## mob1a (MOB kinase activator 1A) in Danio rerio [Q7ZV70]

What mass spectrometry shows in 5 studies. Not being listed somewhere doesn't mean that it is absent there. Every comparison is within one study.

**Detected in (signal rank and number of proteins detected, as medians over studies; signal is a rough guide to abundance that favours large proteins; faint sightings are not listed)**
  embryo — rank 2600 of 7700 (1 study)
  atrium — rank 2300 of 5300 (1 study)
  larva — rank 2700 of 6000 (1 study)
  PAC2 cells — rank 2900 of 6400 (1 study)
  ventricle — rank 2800 of 5000 (1 study)
  liver — rank 3000 of 5200 (1 study)